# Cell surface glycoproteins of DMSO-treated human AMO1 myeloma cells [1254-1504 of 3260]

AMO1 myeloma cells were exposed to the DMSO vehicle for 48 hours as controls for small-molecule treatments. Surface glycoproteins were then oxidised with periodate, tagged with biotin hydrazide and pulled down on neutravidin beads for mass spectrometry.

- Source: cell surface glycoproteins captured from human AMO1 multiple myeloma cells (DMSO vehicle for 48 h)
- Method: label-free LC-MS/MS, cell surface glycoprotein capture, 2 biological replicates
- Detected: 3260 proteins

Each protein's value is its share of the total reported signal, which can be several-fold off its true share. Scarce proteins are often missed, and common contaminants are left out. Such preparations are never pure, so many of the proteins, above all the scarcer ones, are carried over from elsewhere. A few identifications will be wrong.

1254. DNA ligase 1 (LIG1) [P18858]; 61 ppm, annotated in: nucleus
1255. Endoplasmic reticulum resident protein 44 (ERP44) [Q9BS26]; 61 ppm, annotated in: endoplasmic reticulum
1256. TBC1 domain family member 15 (TBC1D15) [Q8TC07]; 61 ppm, annotated in: cytoplasm
1257. eEF1A lysine and N-terminal methyltransferase (METTL13) [Q8N6R0]; 61 ppm, annotated in: cytoplasm and nucleus
1258. Proteasome subunit alpha type-1 (PSMA1) [P25786]; 61 ppm, annotated in: cytoplasm and nucleus
1259. Large ribosomal subunit protein uL22m (MRPL22) [Q9NWU5]; 61 ppm, annotated in: mitochondrion
1260. Pre-mRNA-splicing factor RBM22 (RBM22) [Q9NW64]; 61 ppm, annotated in: nucleus and cytoplasm
1261. Ubiquitin-conjugating enzyme E2 D3 (UBE2D3/UBE2D2) [P61077]; 61 ppm, found in 1 of 2, annotated in: cell membrane and endosome membrane
1262. Histone H2A.V (H2AZ2/H2AZ1) [Q71UI9]; 61 ppm, annotated in: nucleus and chromosome
1263. Cystine/glutamate transporter (SLC7A11) [Q9UPY5]; 61 ppm, found in 1 of 2, annotated in: cell membrane and cell projection
1264. Mitochondrial pyruvate carrier 2 (MPC2) [O95563]; 61 ppm, annotated in: mitochondrion
1265. Death-inducer obliterator 1 (DIDO1) [Q9BTC0]; 61 ppm, annotated in: cytoplasm and nucleus
1266. Serine/arginine-rich splicing factor 1 (SRSF1) [Q07955]; 61 ppm, annotated in: cytoplasm and nucleus
1267. DNA-directed RNA polymerase I subunit RPA1 (POLR1A) [O95602]; 61 ppm, annotated in: nucleus and nucleolus
1268. PHD finger-like domain-containing protein 5A (PHF5A) [Q7RTV0]; 61 ppm, annotated in: nucleus
1269. Zinc finger CCCH domain-containing protein 4 (ZC3H4) [Q9UPT8]; 60 ppm, annotated in: chromosome
1270. Heparan sulfate 2-O-sulfotransferase 1 (HS2ST1) [Q7LGA3]; 60 ppm, annotated in: Golgi
1271. Small ribosomal subunit protein mS22 (MRPS22) [P82650]; 60 ppm, annotated in: mitochondrion
1272. TBC1 domain family member 5 (TBC1D5) [Q92609]; 60 ppm, annotated in: endosome membrane and cytoplasmic vesicle
1273. Eukaryotic peptide chain release factor GTP-binding subunit ERF3A (GSPT1) [P15170]; 60 ppm
1274. TATA-binding protein-associated factor 2N (TAF15) [Q92804]; 60 ppm, found in 1 of 2, annotated in: nucleus and cytoplasm
1275. Adenylosuccinate lyase (ADSL) [P30566]; 60 ppm
1276. Serine/arginine-rich splicing factor 11 (SRSF11) [Q05519]; 60 ppm, annotated in: nucleus
1277. Poly(U)-binding-splicing factor PUF60 (PUF60) [Q9UHX1]; 60 ppm, annotated in: nucleus
1278. Nuclear pore complex protein Nup85 (NUP85) [Q9BW27]; 60 ppm, annotated in: nucleus and nuclear pore complex
1279. Cyclin-dependent kinase 11B (CDK11B/CDK11A) [P21127]; 60 ppm, annotated in: cytoplasm and nucleus
1280. HCLS1-associated protein X-1 (HAX1) [O00165]; 60 ppm, annotated in: mitochondrion and endoplasmic reticulum
1281. DNA-directed RNA polymerase I subunit RPA49 (POLR1E) [Q9GZS1]; 60 ppm, annotated in: nucleus and nucleolus
1282. N-alpha-acetyltransferase 10 (NAA10) [P41227]; 60 ppm, found in 1 of 2, annotated in: cytoplasm and nucleus
1283. Vacuolar protein sorting-associated protein 4A (VPS4A) [Q9UN37]; 59 ppm, annotated in: late endosome membrane and midbody
1284. Guanine nucleotide-binding protein subunit alpha-13 (GNA13) [Q14344]; 59 ppm, annotated in: cell membrane and melanosome
1285. Double-strand break repair protein MRE11 (MRE11) [P49959]; 59 ppm, annotated in: nucleus and chromosome
1286. Phosphopentomutase (PGM2) [Q96G03]; 59 ppm, found in 1 of 2, annotated in: cytoplasm and cytosol
1287. WASH complex subunit 4 (WASHC4) [Q2M389]; 59 ppm, annotated in: early endosome
1288. Chitobiosyldiphosphodolichol beta-mannosyltransferase (ALG1) [Q9BT22]; 59 ppm, annotated in: endoplasmic reticulum
1289. Sideroflexin-4 (SFXN4) [Q6P4A7]; 59 ppm, annotated in: mitochondrion
1290. Alpha-1,3/1,6-mannosyltransferase ALG2 (ALG2) [Q9H553]; 59 ppm, annotated in: endoplasmic reticulum
1291. Acyl-coenzyme A thioesterase 9, mitochondrial (ACOT9) [Q9Y305]; 58 ppm, annotated in: mitochondrion
1292. Casein kinase II subunit alpha (CSNK2A1/CSNK2A3) [P68400]; 58 ppm, annotated in: nucleus
1293. Glucose-6-phosphate 1-dehydrogenase (G6PD) [P11413]; 58 ppm, annotated in: cytoplasm and cytosol
1294. Torsin-1A-interacting protein 1 (TOR1AIP1) [Q5JTV8]; 58 ppm, annotated in: nucleus
1295. Pumilio homolog 1 (PUM1) [Q14671]; 58 ppm, annotated in: cytoplasm and p-body
1296. Bridge-like lipid transfer protein family member 1 (BLTP1) [Q2LD37]; 58 ppm, annotated in: cell membrane and endoplasmic reticulum
1297. Protein VAC14 homolog (VAC14) [Q08AM6]; 58 ppm, annotated in: endosome membrane and microsome membrane
1298. Tyrosine--tRNA ligase, mitochondrial (YARS2) [Q9Y2Z4]; 58 ppm, annotated in: mitochondrion
1299. Ubiquitin carboxyl-terminal hydrolase 36 (USP36) [Q9P275]; 58 ppm, annotated in: nucleus and nucleolus
1300. Ras-related protein Rab-5C (RAB5C) [P51148]; 58 ppm, annotated in: cell membrane and early endosome membrane
1301. Phospholipid-transporting ATPase ID (ATP8B2) [P98198]; 58 ppm, annotated in: cell membrane and endoplasmic reticulum
1302. Alpha-1,3-mannosyl-glycoprotein 2-beta-N-acetylglucosaminyltransferase (MGAT1) [P26572]; 57 ppm, annotated in: Golgi and cytoplasm
1303. Actin-like protein 6A (ACTL6A) [O96019]; 57 ppm, annotated in: nucleus
1304. Probable ATP-dependent RNA helicase DDX20 (DDX20) [Q9UHI6]; 57 ppm, annotated in: cytoplasm and nucleus
1305. Phosphoglycerate kinase 1 (PGK1) [P00558]; 57 ppm, annotated in: cytoplasm and cytosol
1306. Alpha-mannosidase 2 (MAN2A1) [Q16706]; 57 ppm, annotated in: Golgi
1307. U3 small nucleolar RNA-associated protein 15 homolog (UTP15) [Q8TED0]; 57 ppm, annotated in: nucleus and nucleolus
1308. NADH dehydrogenase [ubiquinone] 1 beta subcomplex subunit 9 (NDUFB9) [Q9Y6M9]; 57 ppm, annotated in: mitochondrion
1309. Adenylate cyclase type 3 (ADCY3) [O60266]; 57 ppm, annotated in: cell membrane and cytoplasm
1310. NF-X1-type zinc finger protein NFXL1 (NFXL1) [Q6ZNB6]; 57 ppm, annotated in: membrane
1311. TATA-binding protein-associated factor 172 (BTAF1) [O14981]; 57 ppm, annotated in: nucleus
1312. Sulfide:quinone oxidoreductase, mitochondrial (SQOR) [Q9Y6N5]; 57 ppm, annotated in: mitochondrion
1313. 26S proteasome non-ATPase regulatory subunit 10 (PSMD10) [O75832]; 57 ppm, found in 1 of 2, annotated in: cytoplasm and nucleus
1314. Dual specificity mitogen-activated protein kinase kinase 3 (MAP2K3) [P46734]; 56 ppm
1315. A-kinase anchor protein 8 (AKAP8) [O43823]; 56 ppm, annotated in: nucleus and nucleolus
1316. Poly(A) RNA polymerase, mitochondrial (MTPAP) [Q9NVV4]; 56 ppm, annotated in: cytoplasm and mitochondrion
1317. Probable ATP-dependent RNA helicase DDX52 (DDX52) [Q9Y2R4]; 56 ppm, annotated in: nucleus and nucleolus
1318. Chromobox protein homolog 5 (CBX5) [P45973]; 56 ppm, annotated in: nucleus and chromosome
1319. Phosphatidate cytidylyltransferase 2 (CDS2) [O95674]; 56 ppm, annotated in: endoplasmic reticulum
1320. Ras-related protein Rab-35 (RAB35) [Q15286]; 56 ppm, annotated in: cell membrane and membrane
1321. ATP synthase subunit epsilon-like protein, mitochondrial (ATP5F1EP2/ATP5F1E) [Q5VTU8]; 56 ppm, found in 1 of 2, annotated in: mitochondrion
1322. Ras-related protein Rab-8A (RAB8A) [P61006]; 56 ppm, annotated in: cell membrane and Golgi
1323. General transcription factor 3C polypeptide 5 (GTF3C5) [Q9Y5Q8]; 56 ppm, annotated in: nucleus
1324. Protein disulfide-isomerase A5 (PDIA5) [Q14554]; 56 ppm, annotated in: endoplasmic reticulum
1325. Stromal cell-derived factor 2 (SDF2) [Q99470]; 56 ppm, annotated in: secreted
1326. Replication factor C subunit 1 (RFC1) [P35251]; 55 ppm, annotated in: nucleus
1327. CD63 antigen (CD63) [P08962]; 55 ppm, found in 1 of 2, annotated in: cell membrane and lysosome
1328. Actin-related protein 2/3 complex subunit 4 (ARPC4) [P59998]; 55 ppm, annotated in: cytoplasm and cytoskeleton
1329. Sulfate transporter (SLC26A2) [P50443]; 55 ppm, annotated in: cell membrane and apical cell membrane
1330. Signal peptidase complex subunit 1 (SPCS1) [Q9Y6A9]; 55 ppm, annotated in: endoplasmic reticulum
1331. Cullin-5 (CUL5) [Q93034]; 55 ppm, annotated in: nucleus
1332. Nesprin-3 (SYNE3) [Q6ZMZ3]; 55 ppm, annotated in: nucleus and rough endoplasmic reticulum
1333. NADH dehydrogenase [ubiquinone] 1 beta subcomplex subunit 5, mitochondrial (NDUFB5) [O43674]; 55 ppm, annotated in: mitochondrion
1334. MICOS complex subunit MIC13 (MICOS13) [Q5XKP0]; 55 ppm, annotated in: mitochondrion
1335. DNA repair protein XRCC1 (XRCC1) [P18887]; 55 ppm, annotated in: nucleus and chromosome
1336. Protein furry homolog-like (FRYL) [O94915]; 55 ppm
1337. Large ribosomal subunit protein uL23 (RPL23A) [P62750]; 55 ppm, annotated in: cytoplasm and nucleus
1338. DnaJ homolog subfamily A member 3, mitochondrial (DNAJA3) [Q96EY1]; 55 ppm, annotated in: mitochondrion and cytoplasm
1339. Atypical kinase COQ8A, mitochondrial (COQ8A) [Q8NI60]; 55 ppm, annotated in: mitochondrion
1340. DCC-interacting protein 13-alpha (APPL1) [Q9UKG1]; 54 ppm, annotated in: early endosome membrane and nucleus
1341. Replication factor C subunit 4 (RFC4) [P35249]; 54 ppm, annotated in: nucleus
1342. Eukaryotic translation initiation factor 2 subunit 1 (EIF2S1) [P05198]; 54 ppm, annotated in: cytoplasm and stress granule
1343. SWI/SNF-related matrix-associated actin-dependent regulator of chromatin subfamily A member 2 (SMARCA2) [P51531]; 54 ppm, annotated in: nucleus
1344. Rho-related GTP-binding protein RhoG (RHOG) [P84095]; 54 ppm, annotated in: cell membrane
1345. Large ribosomal subunit protein mL65 (MRPS30) [Q9NP92]; 54 ppm, annotated in: mitochondrion
1346. Large ribosomal subunit protein eL36 (RPL36) [Q9Y3U8]; 54 ppm, annotated in: cytoplasm and cytosol
1347. Dedicator of cytokinesis protein 11 (DOCK11) [Q5JSL3]; 54 ppm
1348. Mitotic checkpoint protein BUB3 (BUB3) [O43684]; 54 ppm, annotated in: nucleus and chromosome
1349. Exosome complex component 10 (EXOSC10) [Q01780]; 54 ppm, annotated in: cytoplasm and nucleus
1350. NADH dehydrogenase [ubiquinone] iron-sulfur protein 6, mitochondrial (NDUFS6) [O75380]; 54 ppm, annotated in: mitochondrion
1351. Myosin regulatory light chain 12A (MYL12A/MYL12B/MYL9) [P19105]; 54 ppm
1352. Protein FAM3C (FAM3C) [Q92520]; 54 ppm, annotated in: secreted and cytoplasmic vesicle
1353. YTH domain-containing protein 1 (YTHDC1) [Q96MU7]; 54 ppm, annotated in: nucleus
1354. Small ribosomal subunit protein uS11m (MRPS11) [P82912]; 54 ppm, annotated in: mitochondrion
1355. Pinin (PNN) [Q9H307]; 54 ppm, annotated in: nucleus and cell junction
1356. Bromodomain adjacent to zinc finger domain protein 1A (BAZ1A) [Q9NRL2]; 54 ppm, found in 1 of 2, annotated in: nucleus
1357. CDKN2A-interacting protein (CDKN2AIP) [Q9NXV6]; 54 ppm, annotated in: nucleus and nucleoplasm
1358. Beta-parvin (PARVB) [Q9HBI1]; 54 ppm, annotated in: cell junction and focal adhesion
1359. Nucleosome-remodeling factor subunit BPTF (BPTF) [Q12830]; 54 ppm, annotated in: cytoplasm and nucleus
1360. EH domain-containing protein 4 (EHD4) [Q9H223]; 54 ppm, annotated in: early endosome membrane and recycling endosome membrane
1361. Integrator complex subunit 5 (INTS5) [Q6P9B9]; 53 ppm, annotated in: nucleus and cytoplasm
1362. Serine/threonine-protein phosphatase PP1-beta catalytic subunit (PPP1CB) [P62140]; 53 ppm, annotated in: cytoplasm and nucleus
1363. Calcium homeostasis endoplasmic reticulum protein (CHERP) [Q8IWX8]; 53 ppm, annotated in: cytoplasm and perinuclear region
1364. Protein PML (PML) [P29590]; 53 ppm, annotated in: nucleus and nucleoplasm
1365. Tubulin gamma-1 chain (TUBG1/TUBG2) [P23258]; 53 ppm, annotated in: cytoplasm and cytoskeleton
1366. V-type proton ATPase subunit d 1 (ATP6V0D1) [P61421]; 53 ppm, annotated in: membrane and lysosome
1367. ATP-binding cassette sub-family F member 1 (ABCF1) [Q8NE71]; 53 ppm, annotated in: cytoplasm and nucleus
1368. Mitochondrial import inner membrane translocase subunit Tim29 (TIMM29) [Q9BSF4]; 53 ppm, annotated in: mitochondrion
1369. ADP-ribosylation factor 6 (ARF6) [P62330]; 53 ppm, annotated in: cytoplasm and cytosol
1370. Deoxynucleotidyltransferase terminal-interacting protein 2 (DNTTIP2) [Q5QJE6]; 53 ppm, annotated in: nucleus and nucleolus
1371. NAD(P)H dehydrogenase [quinone] 1 (NQO1) [P15559]; 53 ppm, found in 1 of 2, annotated in: cytoplasm and cytosol
1372. Endoplasmic reticulum lectin 1 (ERLEC1) [Q96DZ1]; 53 ppm, annotated in: endoplasmic reticulum
1373. Mitochondrial import inner membrane translocase subunit Tim21 (TIMM21) [Q9BVV7]; 53 ppm, annotated in: mitochondrion
1374. Polyamine-transporting ATPase 13A3 (ATP13A3) [Q9H7F0]; 52 ppm, annotated in: recycling endosome membrane and early endosome membrane
1375. Transformation/transcription domain-associated protein (TRRAP) [Q9Y4A5]; 52 ppm, annotated in: nucleus
1376. Small ribosomal subunit protein uS3m (MRPS24) [Q96EL2]; 52 ppm, annotated in: mitochondrion
1377. Ubiquitin thioesterase OTUB1 (OTUB1) [Q96FW1]; 52 ppm, annotated in: cytoplasm
1378. NADH dehydrogenase [ubiquinone] 1 beta subcomplex subunit 4 (NDUFB4) [O95168]; 52 ppm, found in 1 of 2, annotated in: mitochondrion
1379. Protein arginine N-methyltransferase 5 (PRMT5) [O14744]; 52 ppm, annotated in: cytoplasm and nucleus
1380. Probable U3 small nucleolar RNA-associated protein 11 (UTP11) [Q9Y3A2]; 52 ppm, annotated in: nucleus and nucleolus
1381. ADP-ribosylation factor-like protein 1 (ARL1) [P40616]; 52 ppm, annotated in: Golgi and membrane
1382. ATP-dependent zinc metalloprotease YME1L1 (YME1L1) [Q96TA2]; 52 ppm, annotated in: mitochondrion
1383. Transmembrane protein 161A (TMEM161A) [Q9NX61]; 52 ppm, annotated in: membrane
1384. Calcium/calmodulin-dependent protein kinase type II subunit delta (CAMK2D) [Q13557]; 52 ppm, annotated in: cell membrane and sarcolemma
1385. Dedicator of cytokinesis protein 10 (DOCK10) [Q96BY6]; 52 ppm, annotated in: nucleus and cytoplasm
1386. Interleukin-6 receptor subunit beta (IL6ST) [P40189]; 52 ppm, annotated in: cell membrane and secreted
1387. Sodium/myo-inositol cotransporter (SLC5A3) [P53794]; 52 ppm, annotated in: apical cell membrane and basolateral cell membrane
1388. UbiA prenyltransferase domain-containing protein 1 (UBIAD1) [Q9Y5Z9]; 52 ppm, annotated in: endoplasmic reticulum and Golgi
1389. Alpha-1,6-mannosyl-glycoprotein 2-beta-N-acetylglucosaminyltransferase (MGAT2) [Q10469]; 52 ppm, annotated in: Golgi
1390. Zinc finger protein 638 (ZNF638) [Q14966]; 52 ppm, annotated in: nucleus
1391. Zinc finger CCCH domain-containing protein 14 (ZC3H14) [Q6PJT7]; 52 ppm, annotated in: nucleus and cytoplasm
1392. Serine/threonine-protein kinase D2 (PRKD2) [Q9BZL6]; 52 ppm, annotated in: cytoplasm and cell membrane
1393. Thioredoxin (TXN) [P10599]; 52 ppm, annotated in: nucleus and cytoplasm
1394. Splicing factor 1 (SF1) [Q15637]; 51 ppm, annotated in: nucleus
1395. Serine/arginine-rich splicing factor 10 (SRSF10) [O75494]; 51 ppm, found in 1 of 2, annotated in: nucleus and cytoplasm
1396. FAST kinase domain-containing protein 2, mitochondrial (FASTKD2) [Q9NYY8]; 51 ppm, annotated in: mitochondrion
1397. Parafibromin (CDC73) [Q6P1J9]; 51 ppm, annotated in: nucleus
1398. F-box-like/WD repeat-containing protein TBL1XR1 (TBL1XR1) [Q9BZK7]; 51 ppm, annotated in: nucleus
1399. Small ribosomal subunit protein mS29 (DAP3) [P51398]; 51 ppm, annotated in: mitochondrion
1400. Clathrin interactor 1 (CLINT1) [Q14677]; 51 ppm, annotated in: cytoplasm and perinuclear region
1401. Tryptophan--tRNA ligase, cytoplasmic (WARS1) [P23381]; 51 ppm, annotated in: cytoplasm
1402. Ubiquitin carboxyl-terminal hydrolase isozyme L5 (UCHL5) [Q9Y5K5]; 51 ppm, annotated in: cytoplasm and nucleus
1403. EKC/KEOPS complex subunit TP53RK (TP53RK) [Q96S44]; 51 ppm, annotated in: cytoplasm and nucleus
1404. Selenocysteine-specific elongation factor (EEFSEC) [P57772]; 51 ppm, found in 1 of 2, annotated in: cytoplasm and nucleus
1405. Ras-related protein Rab-27A (RAB27A) [P51159]; 51 ppm, annotated in: membrane and melanosome
1406. Serine/threonine-protein kinase 4 (STK4) [Q13043]; 51 ppm, annotated in: cytoplasm and nucleus
1407. ATP-dependent DNA helicase Q1 (RECQL) [P46063]; 51 ppm, annotated in: nucleus
1408. Ubiquitin carboxyl-terminal hydrolase 5 (USP5) [P45974]; 51 ppm, annotated in: cytoplasm and stress granule
1409. eIF5-mimic protein 1 (BZW2) [Q9Y6E2]; 51 ppm, annotated in: cytoplasm
1410. H/ACA ribonucleoprotein complex subunit 3 (NOP10) [Q9NPE3]; 51 ppm, annotated in: nucleus and nucleolus
1411. Cleavage and polyadenylation specificity factor subunit 2 (CPSF2) [Q9P2I0]; 51 ppm, annotated in: nucleus
1412. Enhancer of rudimentary homolog (ERH) [P84090]; 51 ppm, annotated in: nucleus
1413. Alpha-actinin-4 (ACTN4) [O43707]; 51 ppm, annotated in: nucleus and cytoplasm
1414. H(+)/Cl(-) exchange transporter 7 (CLCN7) [P51798]; 50 ppm, annotated in: lysosome
1415. Ribose-phosphate pyrophosphokinase 1 (PRPS1) [P60891]; 50 ppm
1416. Myeloid-derived growth factor (MYDGF) [Q969H8]; 50 ppm, annotated in: secreted and endoplasmic reticulum
1417. NADPH:adrenodoxin oxidoreductase, mitochondrial (FDXR) [P22570]; 50 ppm, annotated in: mitochondrion
1418. DBIRD complex subunit ZNF326 (ZNF326) [Q5BKZ1]; 50 ppm, annotated in: nucleus
1419. Tuftelin-interacting protein 11 (TFIP11) [Q9UBB9]; 50 ppm, annotated in: cytoplasm and nucleus
1420. H/ACA ribonucleoprotein complex subunit 1 (GAR1) [Q9NY12]; 50 ppm, annotated in: nucleus and nucleolus
1421. Pre-mRNA-splicing factor CWC22 homolog (CWC22) [Q9HCG8]; 50 ppm, annotated in: nucleus
1422. Contactin-associated protein 1 (CNTNAP1) [P78357]; 50 ppm, annotated in: membrane and cell junction
1423. Solute carrier family 12 member 4 (SLC12A4) [Q9UP95]; 50 ppm, annotated in: cell membrane
1424. Ran GTPase-activating protein 1 (RANGAP1) [P46060]; 50 ppm, annotated in: cytoplasm and nucleus
1425. Cell surface glycoprotein MUC18 (MCAM) [P43121]; 50 ppm, annotated in: membrane
1426. tRNA N6-adenosine threonylcarbamoyltransferase (OSGEP) [Q9NPF4]; 50 ppm, annotated in: cytoplasm and nucleus
1427. Inner nuclear membrane protein Man1 (LEMD3) [Q9Y2U8]; 50 ppm, annotated in: nucleus
1428. Alanine--tRNA ligase, mitochondrial (AARS2) [Q5JTZ9]; 50 ppm, annotated in: mitochondrion
1429. Transcription factor Sp3 (SP3) [Q02447]; 50 ppm, annotated in: nucleus and pml body
1430. Transmembrane protein 263 (TMEM263) [Q8WUH6]; 50 ppm, annotated in: membrane
1431. Cysteine and glycine-rich protein 1 (CSRP1) [P21291]; 50 ppm, found in 1 of 2, annotated in: nucleus
1432. Transgelin-2 (TAGLN2) [P37802]; 49 ppm
1433. Probable ATP-dependent RNA helicase DDX56 (DDX56) [Q9NY93]; 49 ppm, annotated in: nucleus and nucleolus
1434. DNA mismatch repair protein Mlh1 (MLH1) [P40692]; 49 ppm, annotated in: nucleus and chromosome
1435. Cation-dependent mannose-6-phosphate receptor (M6PR) [P20645]; 49 ppm, annotated in: lysosome
1436. Mannose-1-phosphate guanylyltransferase regulatory subunit alpha (GMPPA) [Q96IJ6]; 49 ppm, annotated in: cytoplasm
1437. Mitochondrial import inner membrane translocase subunit Tim23 (TIMM23/TIMM23B) [O14925]; 49 ppm, annotated in: mitochondrion
1438. GMP synthase [glutamine-hydrolyzing] (GMPS) [P49915]; 49 ppm, annotated in: cytoplasm and cytosol
1439. Polymerase delta-interacting protein 2 (POLDIP2) [Q9Y2S7]; 49 ppm, annotated in: mitochondrion and nucleus
1440. Serine/threonine-protein kinase 26 (STK26) [Q9P289]; 49 ppm, annotated in: cytoplasm and Golgi
1441. mRNA-decapping enzyme 1A (DCP1A) [Q9NPI6]; 49 ppm, annotated in: cytoplasm and p-body
1442. Ribosomal protein eL22-like (RPL22L1) [Q6P5R6]; 49 ppm
1443. Isocitrate dehydrogenase [NAD] subunit gamma, mitochondrial (IDH3G) [P51553]; 49 ppm, annotated in: mitochondrion
1444. RNA-binding protein 28 (RBM28) [Q9NW13]; 49 ppm, annotated in: nucleus and nucleolus
1445. Phosphoacetylglucosamine mutase (PGM3) [O95394]; 49 ppm
1446. Ribosome-recycling factor, mitochondrial (MRRF) [Q96E11]; 49 ppm, found in 1 of 2, annotated in: mitochondrion
1447. Peroxiredoxin-2 (PRDX2) [P32119]; 49 ppm, annotated in: cytoplasm
1448. CLIP-associating protein 2 (CLASP2) [O75122]; 49 ppm, annotated in: cytoplasm and cytoskeleton
1449. Clathrin light chain A (CLTA) [P09496]; 49 ppm, annotated in: cytoplasmic vesicle membrane and membrane
1450. Stromal interaction molecule 1 (STIM1) [Q13586]; 49 ppm, annotated in: cell membrane and endoplasmic reticulum
1451. High mobility group protein B1 (HMGB1) [P09429]; 49 ppm, annotated in: nucleus and chromosome
1452. Chitinase domain-containing protein 1 (CHID1) [Q9BWS9]; 48 ppm, annotated in: secreted and lysosome
1453. Ribonuclease P protein subunit p38 (RPP38) [P78345]; 48 ppm, annotated in: nucleus and nucleolus
1454. NADH dehydrogenase [ubiquinone] iron-sulfur protein 4, mitochondrial (NDUFS4) [O43181]; 48 ppm, annotated in: mitochondrion
1455. Protein LYRIC (MTDH) [Q86UE4]; 48 ppm, annotated in: endoplasmic reticulum and nucleus
1456. DNA-directed RNA polymerase II subunit RPB3 (POLR2C) [P19387]; 48 ppm, annotated in: nucleus
1457. Cullin-2 (CUL2) [Q13617]; 48 ppm, annotated in: nucleus
1458. GTP-binding protein Rheb (RHEB) [Q15382]; 48 ppm, annotated in: endomembrane system and lysosome
1459. Dynein axonemal assembly factor 5 (DNAAF5) [Q86Y56]; 48 ppm, annotated in: cytoplasm and dynein axonemal particle
1460. Lymphoid-specific helicase (HELLS) [Q9NRZ9]; 48 ppm, annotated in: nucleus
1461. Large ribosomal subunit protein mL43 (MRPL43) [Q8N983]; 48 ppm, annotated in: mitochondrion
1462. Pro-interleukin-16 (IL16) [Q14005]; 48 ppm, annotated in: secreted and cytoplasm
1463. Protein Niban 1 (NIBAN1) [Q9BZQ8]; 48 ppm, annotated in: cytoplasm and membrane
1464. Lamin-B2 (LMNB2) [Q03252]; 48 ppm, annotated in: nucleus
1465. Glycogen phosphorylase, brain form (PYGB) [P11216]; 47 ppm
1466. Gamma-tubulin complex component 2 (TUBGCP2) [Q9BSJ2]; 47 ppm, annotated in: cytoplasm and cytoskeleton
1467. Large ribosomal subunit protein mL38 (MRPL38) [Q96DV4]; 47 ppm, annotated in: mitochondrion
1468. Oxaloacetate tautomerase FAHD2A, mitochondrial (FAHD2A/FAHD2B) [Q96GK7]; 47 ppm, annotated in: mitochondrion
1469. Peptidyl-prolyl cis-trans isomerase FKBP4 (FKBP4) [Q02790]; 47 ppm, annotated in: cytoplasm and cytosol
1470. Inosine triphosphate pyrophosphatase (ITPA) [Q9BY32]; 47 ppm, annotated in: cytoplasm
1471. Phospholipase A-2-activating protein (PLAA) [Q9Y263]; 47 ppm, annotated in: nucleus and cytoplasm
1472. F-actin-uncapping protein LRRC16A (CARMIL1) [Q5VZK9]; 47 ppm, annotated in: cytoplasm and cytoskeleton
1473. Nucleolus and neural progenitor protein (NEPRO) [Q6NW34]; 47 ppm, annotated in: nucleus and nucleolus
1474. Exocyst complex component 4 (EXOC4) [Q96A65]; 47 ppm, annotated in: midbody and midbody ring
1475. Telomere length regulation protein TEL2 homolog (TELO2) [Q9Y4R8]; 47 ppm, annotated in: cytoplasm and membrane
1476. Serine/threonine-protein kinase A-Raf (ARAF) [P10398]; 47 ppm
1477. Small ribosomal subunit protein mS25 (MRPS25) [P82663]; 47 ppm, found in 1 of 2, annotated in: mitochondrion
1478. Stimulator of interferon genes protein (STING1) [Q86WV6]; 47 ppm, annotated in: endoplasmic reticulum and cytoplasm
1479. Cell division cycle and apoptosis regulator protein 1 (CCAR1) [Q8IX12]; 47 ppm, annotated in: cytoplasm and perinuclear region
1480. Small cell adhesion glycoprotein (SMAGP) [Q0VAQ4]; 47 ppm, annotated in: cell membrane and cytoplasmic vesicle membrane
1481. Choline/ethanolamine transporter FLVCR1 (FLVCR1) [Q9Y5Y0]; 46 ppm, annotated in: cell membrane and mitochondrion
1482. Huntingtin-interacting protein 1-related protein (HIP1R) [O75146]; 46 ppm, annotated in: cytoplasm and perinuclear region
1483. Metaxin-2 (MTX2) [O75431]; 46 ppm, annotated in: mitochondrion
1484. Crooked neck-like protein 1 (CRNKL1) [Q9BZJ0]; 46 ppm, annotated in: nucleus
1485. GTPase-activating protein and VPS9 domain-containing protein 1 (GAPVD1) [Q14C86]; 46 ppm, annotated in: membrane and endosome
1486. Band 4.1-like protein 2 (EPB41L2) [O43491]; 46 ppm, annotated in: cytoplasm and cytoskeleton
1487. Transmembrane 9 superfamily member 4 (TM9SF4) [Q92544]; 46 ppm, annotated in: membrane and Golgi
1488. Ribonuclease P protein subunit p29 (POP4) [O95707]; 46 ppm, annotated in: nucleus and nucleolus
1489. Potassium voltage-gated channel subfamily A member 2 (KCNA2) [P16389]; 46 ppm, annotated in: cell membrane and membrane
1490. Polypeptide N-acetylgalactosaminyltransferase 2 (GALNT2) [Q10471]; 46 ppm, annotated in: Golgi and secreted
1491. 14-3-3 protein beta/alpha (YWHAB) [P31946]; 46 ppm, annotated in: cytoplasm and melanosome
1492. General transcription factor 3C polypeptide 3 (GTF3C3) [Q9Y5Q9]; 46 ppm, annotated in: nucleus
1493. Glutamate-rich WD repeat-containing protein 1 (GRWD1) [Q9BQ67]; 46 ppm, annotated in: nucleus and nucleolus
1494. Protein YIF1A (YIF1A) [O95070]; 46 ppm, annotated in: endoplasmic reticulum and Golgi
1495. BOS complex subunit NOMO1 (NOMO1) [Q15155]; 46 ppm, annotated in: endoplasmic reticulum
1496. Arginine and glutamate-rich protein 1 (ARGLU1) [Q9NWB6]; 45 ppm, annotated in: nucleus and chromosome
1497. Xaa-Arg dipeptidase (PM20D2) [Q8IYS1]; 45 ppm
1498. Ribosome-releasing factor 2, mitochondrial (GFM2) [Q969S9]; 45 ppm, annotated in: mitochondrion
1499. Nuclear cap-binding protein subunit 2 (NCBP2) [P52298]; 45 ppm, found in 1 of 2, annotated in: nucleus and cytoplasm
1500. Serine/threonine-protein phosphatase 2A catalytic subunit alpha isoform (PPP2CA) [P67775]; 45 ppm, found in 1 of 2, annotated in: cytoplasm and nucleus
1501. Ras-related protein Rab-39B (RAB39B) [Q96DA2]; 45 ppm, annotated in: cell membrane and cytoplasmic vesicle membrane
1502. SWI/SNF-related matrix-associated actin-dependent regulator of chromatin subfamily A containing DEAD/H box 1 (SMARCAD1) [Q9H4L7]; 45 ppm, annotated in: nucleus and chromosome
1503. NADH dehydrogenase [ubiquinone] iron-sulfur protein 8, mitochondrial (NDUFS8) [O00217]; 45 ppm, annotated in: mitochondrion
1504. Oxysterol-binding protein 1 (OSBP) [P22059]; 45 ppm, annotated in: cytoplasm and cytosol